# Small molecules in Chinese and Japanese black cereal vinegars identified by LC-MS/MS spectral matching

Black vinegars are made by fermenting whole grains with mixed cultures of yeasts, lactic acid bacteria and acetic acid bacteria, and each regional style uses its own grain mix and process. This page pools four Chinese styles (Sichuan bran, Shanxi aged, Zhenjiang aromatic and Fujian Monascus vinegar) and a Japanese black vinegar from Ehime. The vinegars were ultrafiltered and analysed by liquid chromatography with tandem mass spectrometry, and compounds were named by matching their fragment spectra to reference libraries.

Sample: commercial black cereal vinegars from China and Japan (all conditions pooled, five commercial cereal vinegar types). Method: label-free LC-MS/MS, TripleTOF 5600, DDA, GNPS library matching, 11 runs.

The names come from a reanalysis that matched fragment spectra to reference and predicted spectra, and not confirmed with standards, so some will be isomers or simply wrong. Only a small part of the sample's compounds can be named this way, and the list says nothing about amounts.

N-Acetylphenylalanine: seen in 11 of 11 runs; Phenylalanine: seen in 11 of 11 runs; Tetrahydroharman-3-carboxylic acid: seen in 11 of 11 runs; Tyrosine: seen in 11 of 11 runs; Tetramethylpyrazine: seen in 9 of 11 runs; Nicotinic acid: seen in 8 of 11 runs; 3-(9H-Pyrido[3,4-b]indol-1-yl)propanoic acid: seen in 7 of 11 runs; Feruloylputrescine: seen in 7 of 11 runs; N-Lactoyl-phenylalanine: seen in 7 of 11 runs; Spermidine: seen in 6 of 11 runs; Spermine: seen in 6 of 11 runs; Isoschaftoside: seen in 5 of 11 runs; Riboflavin: seen in 5 of 11 runs; 4-Guanidinobutanoic acid: seen in 4 of 11 runs; Dimethylbenzimidazole: seen in 4 of 11 runs; Histamine: seen in 4 of 11 runs; pyroGlu-Pro: seen in 4 of 11 runs; 2,3,5-Trimethylpyrazine: seen in 3 of 11 runs; cyclo(Tyr-Pro): seen in 3 of 11 runs; Glycerophosphocholine: seen in 3 of 11 runs; Phe-Phe: seen in 3 of 11 runs; Valylphenylalanine: seen in 3 of 11 runs; 4-Hydroxybenzaldehyde: seen in 2 of 11 runs; Adenine: seen in 2 of 11 runs.
Harman: seen in 2 of 11 runs; Tyr-Tyr: seen in 2 of 11 runs; Val-Tyr: seen in 2 of 11 runs.

Aromatic amino acids and their derivatives (phenylalanine, tyrosine, N-acetyl- and N-lactoyl-phenylalanine) were found in many runs, alongside beta-carbolines such as tetrahydroharman-3-carboxylic acid and harman, which form from tryptophan during fermentation and ageing. Alkylpyrazines such as tetramethylpyrazine, a known flavour compound of aged Chinese vinegars, appear together with polyamines, several linear dipeptides and the diketopiperazine cyclo(Tyr-Pro). Names rest on spectral matching alone and the list combines five distinct vinegar styles, so a compound may come from only some of them.